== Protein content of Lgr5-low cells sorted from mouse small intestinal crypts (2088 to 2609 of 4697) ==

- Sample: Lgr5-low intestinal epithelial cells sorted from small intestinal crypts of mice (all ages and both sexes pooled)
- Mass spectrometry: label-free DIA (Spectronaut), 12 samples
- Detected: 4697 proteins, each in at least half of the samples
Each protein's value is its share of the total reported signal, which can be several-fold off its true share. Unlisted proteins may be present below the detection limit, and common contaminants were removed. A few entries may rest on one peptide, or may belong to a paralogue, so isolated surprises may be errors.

Gene	Amount (ppm)	Found in
Dars2	51	12/12
Ubr4	51	12/12
Nubp1	51	12/12
Fkbp15	51	12/12
Pym1	51	12/12
Rcn1	50	12/12
Tapbpl	50	12/12
Nmi	50	12/12
Eci2	50	12/12
Snx7	50	12/12
Echdc1	50	12/12
Arl8b	50	12/12
Hspa1b/Hspa1a	50	12/12
Dnajc9	50	12/12
Timm10	50	12/12
Edf1	50	12/12
Plxnb2	50	12/12
Micos13	50	12/12
Mrps17	50	12/12
Igf2bp3	50	12/12
Srsf9	50	12/12
Trps1	50	12/12
Rpia	50	12/12
Camk2g	50	12/12
Hspa14	50	12/12
Gpx4	50	12/12
Ncbp1	50	12/12
Luc7l3	50	12/12
Mrpl17	50	12/12
Galnt1	49	12/12
Ceacam1	49	12/12
Zcchc8	49	12/12
Retsat	49	12/12
Rad23a	49	12/12
Glyr1	49	12/12
Chmp2a	49	12/12
Baz2a	49	12/12
Pisd	49	12/12
Faf2	49	12/12
Gstt1	49	12/12
Pcmt1	49	12/12
Prkra	49	12/12
Srxn1	49	12/12
Mpst	49	12/12
Fbll1	49	12/12
Nhp2	49	12/12
Tmco1	49	12/12
Txndc9	49	12/12
Tsg101	49	12/12
Mrpl18	49	12/12
Ndufa3	49	12/12
Mia3	49	12/12
Sptlc1	49	12/12
Plaa	49	12/12
Coa7	48	12/12
Kgd4	48	12/12
Mrrf	48	12/12
Ca4	48	12/12
Lrrc40	48	12/12
Sipa1l1	48	12/12
Polr2a	48	12/12
Iyd	48	12/12
Abraxas2	48	12/12
Cdipt	48	12/12
Dpm3	48	12/12
Lrp1	48	12/12
Acot11	48	12/12
Mbnl2	48	12/12
Slc39a11	48	12/12
Gnas	48	12/12
Sdhc	48	12/12
Dtymk	48	12/12
Bag6	48	12/12
Pnliprp2	48	12/12
Cyp4f3	48	12/12
Prpf31	48	12/12
Gtf2f1	48	12/12
Hnrnpll	48	12/12
Smim24	48	12/12
Prr15l	48	12/12
Ist1	48	12/12
Tbl2	48	12/12
Aqp1	48	12/12
Mta3	48	12/12
Akt1s1	48	12/12
Nup62	48	12/12
Pus1	48	12/12
Tbrg4	48	12/12
Nedd4l	48	12/12
Ubxn1	48	12/12
Uqcr11	48	12/12
Htatsf1	48	12/12
Ipo4	48	12/12
Cdhr5	47	12/12
Bnip1	47	12/12
Cnnm4	47	12/12
Cbr4	47	12/12
Ssbp1	47	12/12
Rbm10	47	12/12
Abcb8	47	12/12
Exosc7	47	12/12
Prpf3	47	12/12
Fadd	47	12/12
Msh2	47	12/12
Supt5h	47	12/12
Xrcc6	47	12/12
Ctnnbl1	47	12/12
Acsm5	47	12/12
Gpaa1	47	12/12
Adnp	47	12/12
Nup35	47	12/12
Sap30bp	47	12/12
Edc4	47	12/12
Ddc	47	12/12
Parp9	47	12/12
Emc10	47	12/12
Brcc3	47	12/12
Bccip	47	12/12
Mbd2	47	12/12
Nup54	47	12/12
Ghrl	47	12/12
Exosc4	47	12/12
Slc25a12	47	12/12
Tmprss4	47	12/12
Itpk1	46	12/12
Znf326	46	12/12
Sec23ip	46	12/12
Pigt	46	12/12
Stk38	46	12/12
Crk	46	12/12
Pawr	46	12/12
Sap18	46	12/12
Ctps2	46	12/12
Gdi1	46	12/12
Exosc9	46	12/12
Gstm5	46	12/12
Pdcl3	46	12/12
Igkv6-17	46	12/12
Cyp2b19	46	12/12
Cops5	46	12/12
Uba5	46	12/12
Wasf2	46	12/12
Slc5a1	46	12/12
Ndrg3	46	12/12
Brk1	46	12/12
Gvin1	46	12/12
Ncoa5	46	12/12
Scpep1	46	12/12
Ppcs	46	12/12
Tsn	46	12/12
Numbl	46	12/12
Lcp1	46	12/12
Tmem236	46	12/12
Zc3h18	46	12/12
Sart1	46	12/12
Ogt	45	12/12
Nln	45	12/12
Serhl	45	12/12
Kif1b	45	12/12
Prkcd	45	12/12
Ecsit	45	12/12
Ube2c	45	12/12
Sarg	45	12/12
Ccl6	45	12/12
Pum1	45	12/12
Tac1	45	12/12
Man2b1	45	12/12
Brox	45	12/12
Sh3glb1	45	12/12
Lrpap1	45	12/12
Tes	45	12/12
Tmem254	45	12/12
Mpc2	45	12/12
Clybl	45	12/12
Arhgef16	45	12/12
Sf3a2	45	12/12
Vbp1	45	12/12
Nat2	45	12/12
Mrps35	45	12/12
Cbx5	44	12/12
Arl8a	44	12/12
Slc30a7	44	12/12
Ncbp2	44	12/12
Steap3	44	12/12
Vrk1	44	12/12
Cgref1	44	12/12
Engase	44	12/12
Nxf1	44	12/12
Sepsecs	44	12/12
Gapvd1	44	12/12
Micu1	44	12/12
Entpd5	44	12/12
Gnpda1	44	12/12
Gnpnat1	44	12/12
Klf5	44	12/12
Fndc3a	44	12/12
Mien1	44	12/12
Gak	44	12/12
Diaph1	44	12/12
Eml2	44	12/12
Prkaa1	44	12/12
Lgmn	44	12/12
Adissp	44	12/12
Mocs2	44	12/12
Msi2	44	12/12
Ifitm2	44	12/12
Hddc2	44	12/12
Dsc2	44	12/12
Gtf3c1	43	12/12
Cops7a	43	12/12
Eloc	43	12/12
Yipf4	43	12/12
Slc51b	43	12/12
Cul3	43	12/12
Mrps2	43	12/12
Slc44a4	43	12/12
Wdr43	43	12/12
Ythdf2	43	12/12
Dapk2	43	11/12
Snap23	43	12/12
Trappc4	43	12/12
Lonp2	43	12/12
Cpsf3	43	12/12
Trim25	43	12/12
Usp15	43	12/12
Naa50	43	12/12
Lypla2	43	12/12
Crkl	43	12/12
Akap1	43	12/12
Tsnax	43	12/12
Nup98	43	12/12
Agpat1	43	12/12
Rock2	43	12/12
Polr2i	43	12/12
Exosc5	43	12/12
Stam	42	12/12
Hnf4g	42	12/12
Mfap1	42	12/12
Fmr1	42	12/12
Mad2l1	42	12/12
Eif2b4	42	12/12
Ccdc124	42	12/12
Os9	42	12/12
Smc2	42	12/12
Scamp3	42	12/12
Cnot2	42	12/12
Magoh	42	12/12
Coq4	42	12/12
Adprh	42	12/12
Prc1	42	12/12
Clic6	42	12/12
Pctp	42	12/12
Brd8	42	12/12
Ano10	42	12/12
Rars2	42	12/12
Ascc1	42	12/12
Zw10	42	12/12
Aup1	42	12/12
Slc25a35	42	12/12
Bckdk	42	12/12
Cops2	42	12/12
Pm20d1	42	12/12
Dync1i2	42	12/12
Nifk	42	12/12
Atp5mc2/Atp5mc3/Atp5mc1	42	11/12
Rbx1	42	12/12
Mrpl9	42	12/12
Mrpl1	41	12/12
Soat2	41	12/12
Mix23	41	12/12
Pef1	41	12/12
Nup160	41	12/12
Cog6	41	12/12
Luc7l	41	12/12
Ocln	41	12/12
Fancd2	41	12/12
Fermt1	41	12/12
Baiap2l2	41	12/12
Asah2	41	12/12
Smpdl3a	41	12/12
Gk	41	12/12
Czib	41	12/12
Reg3b	41	12/12
Dynlt1	41	12/12
Supt6h	41	12/12
Nup43	41	12/12
Oxnad1	41	12/12
Phactr4	41	12/12
Afg1l	41	12/12
Pkp3	41	12/12
Mrpl55	41	12/12
Chmp6	41	12/12
Smpd2	41	12/12
Ublcp1	41	12/12
Stx5	41	12/12
Htatip2	40	12/12
Paf1	40	12/12
Vamp3	40	12/12
Rab21	40	12/12
Uba6	40	12/12
Tmbim6	40	12/12
Plekha7	40	12/12
Tlr13	40	8/12
Clca4a	40	12/12
Ptp4a2	40	12/12
Bcl2l1	40	11/12
Nagk	40	12/12
Hpgd	40	12/12
Selenof	40	12/12
Rab4b	40	12/12
Fam162a	40	12/12
Strbp	40	12/12
Mcfd2	40	12/12
Polr2b	40	12/12
Yme1l1	40	12/12
Nelfe	40	12/12
Naa25	40	12/12
Smarce1	40	12/12
Ptgr2	40	12/12
Cmbl	40	12/12
Sct	40	12/12
Rab3a	40	12/12
Arih1	39	12/12
Ncapd2	39	12/12
Cherp	39	12/12
Tmed2	39	12/12
Exosc6	39	12/12
Gbp2	39	12/12
Emc7	39	12/12
Tmem165	39	12/12
Sort1	39	12/12
Ufd1	39	12/12
Skic8	39	12/12
Sart3	39	12/12
Rnmt	39	12/12
Cyp3a11	39	12/12
St14	39	12/12
Fam114a2	39	12/12
Jagn1	39	12/12
Sptlc2	39	12/12
Rhot2	39	12/12
Ik	39	12/12
Abcg2	39	12/12
Camk1d	39	12/12
Mettl8	39	12/12
Rgs18	39	12/12
Fam83h	39	12/12
Prkag1	39	12/12
Ube2r2	39	12/12
Swap70	39	12/12
Creg1	39	12/12
Mcmbp	38	12/12
Dhodh	38	12/12
Zmpste24	38	12/12
Nup133	38	12/12
Ppil1	38	12/12
Snx4	38	12/12
Sf3b5	38	12/12
Vamp8	38	12/12
Gsk3b	38	12/12
Mtnd5	38	12/12
Plch1	38	12/12
Golga5	38	12/12
Nags	38	12/12
Tubg1	38	12/12
Eif2b2	38	12/12
Ankfy1	38	12/12
Cstf3	38	12/12
Clip2	38	12/12
Lsr	38	12/12
Fkbp11	38	12/12
Dtd1	38	12/12
Sec62	38	12/12
Psmg2	38	12/12
Fxr1	38	12/12
Npc1l1	38	12/12
Cers2	38	12/12
Fahd2a	38	12/12
Nup88	38	12/12
Clic5	38	12/12
Coq8a	38	12/12
Papola	38	12/12
B3glct	38	12/12
Skt	38	12/12
Cnpy3	38	12/12
Cfap20	38	12/12
Atp1b3	37	12/12
Vti1b	37	12/12
Wdr5	37	12/12
Lars2	37	12/12
Asf1a	37	12/12
Pld1	37	12/12
Pold1	37	12/12
Hsdl2	37	12/12
Ddx3y	37	12/12
Bad	37	12/12
Tmem70	37	12/12
Zzef1	37	12/12
Hibch	37	12/12
Arln	37	11/12
Nup214	37	12/12
Map2k6	37	12/12
Tmem205	37	12/12
Rap1b	37	12/12
Slc15a1	37	12/12
Commd10	37	12/12
Ddrgk1	37	12/12
Vps45	37	12/12
Chmp1a	37	12/12
Tcof1	37	12/12
Polr2h	37	12/12
Acp5	37	12/12
Bckdha	37	12/12
Lamtor3	37	12/12
Dtx3l	37	12/12
Smap1	37	12/12
Rbm26	37	12/12
Prkca	37	12/12
Hbs1l	37	12/12
Gucy2c	37	12/12
Scrn2	37	12/12
Reg3g	37	12/12
Rtn4ip1	37	12/12
Abcg5	37	12/12
Lyar	37	12/12
Adi1	37	12/12
Rfc3	37	12/12
Ivns1abp	37	12/12
Iah1	37	12/12
Hook1	37	12/12
Uqcc4	37	12/12
Pin1	37	12/12
Tradd	36	12/12
Acbd3	36	12/12
Pold3	36	12/12
Rdh13	36	12/12
Lyn	36	12/12
Ampd2	36	12/12
Csrp1	36	12/12
Bacc1	36	12/12
Rpl32	36	12/12
Fech	36	12/12
Vmp1	36	12/12
Mrpl53	36	12/12
Gstk1	36	12/12
Emd	36	12/12
Rfc5	36	12/12
Crabp1	36	12/12
Mrpl43	36	12/12
Lpgat1	36	12/12
Fabp5	36	12/12
Mrpl34	36	12/12
Arhgef7	36	12/12
Bysl	36	12/12
Coq3	36	12/12
Strn	36	12/12
Scaf8	36	12/12
Gnaq	36	12/12
Slc39a4	36	12/12
Mpi	36	12/12
Chmp3	36	12/12
Nelfa	36	12/12
Abhd12	36	12/12
Ppp1r12a	36	12/12
Tmlhe	36	12/12
Sdf2l1	36	12/12
Pak4	36	12/12
Timm17b	36	12/12
Syap1	36	12/12
Ppp4r2	36	12/12
Mapre2	36	12/12
Cirbp	36	12/12
Thoc6	36	12/12
Armt1	36	12/12
Bpnt2	36	12/12
Cdcp1	36	12/12
Arl2	36	12/12
Coq7	36	12/12
Trabd	36	12/12
Zc3h13	36	9/12
Aldh1a7	35	12/12
Aak1	35	12/12
Esrp1	35	12/12
Snrpc	35	12/12
Mtres1	35	12/12
Mrpl48	35	12/12
Psph	35	12/12
Sco1	35	12/12
Mcee	35	12/12
Plrg1	35	12/12
Ggct	35	12/12
Ghitm	35	12/12
Keap1	35	12/12
Golim4	35	12/12
Gatd1	35	12/12
Ctsa	35	12/12
Ppip5k2	35	12/12
Shroom3	35	12/12
Nipsnap2	35	12/12
Naa40	35	12/12
Fkbp5	35	12/12
Camsap3	35	12/12
Lancl1	35	12/12
Sgpl1	35	12/12
Slc67a1	35	12/12
Cers6	35	12/12
Nfs1	35	12/12
Taco1	35	12/12
Ppie	35	12/12
Lsm4	35	12/12
Wdr18	35	12/12
Mtnd4	35	12/12
Mrpl32	35	9/12
Stambp	35	12/12
Pcyt1a	35	12/12
Upp1	35	12/12
Pdk1	35	12/12
Rras2	35	12/12
Coro7	35	12/12
Nelfb	35	12/12
Asl	35	12/12
Adpgk	35	12/12